Rattus norvegicus Q38PG1 – AHNAK 1

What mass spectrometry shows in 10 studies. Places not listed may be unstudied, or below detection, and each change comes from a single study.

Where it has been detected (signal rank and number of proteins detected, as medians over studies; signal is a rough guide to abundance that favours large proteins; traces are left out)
- periodontal ligament — rank 87 of 600 (1 study)
- astrocytes — rank 970 of 3700 (1 study)
- heart — rank 1200 of 4400 (3 studies, 780 to 1900)
- cultured neuronal cells — rank 1600 of 6300 (1 study)
- Sertoli cells — rank 1700 of 4400 (1 study)
- prostate — rank 1700 of 3900 (1 study)
- heart left ventricle — rank 1700 of 3400 (1 study)

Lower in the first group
- colonic epithelial cells isolated from male Wistar Munich rats; bile acid diet (1% w/w, 10 days) vs control diet: 1.4-fold (n=5)